# vps4a, vesicle-fusing ATPase, Danio rerio

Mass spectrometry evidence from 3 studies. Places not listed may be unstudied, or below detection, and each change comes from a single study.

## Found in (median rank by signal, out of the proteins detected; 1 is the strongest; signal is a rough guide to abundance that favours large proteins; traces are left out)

- PAC2 cells; rank 800 of 6400 (1 study)
- liver; rank 2900 of 5200 (1 study)
- sperm; rank 3000 of 4700 (1 study)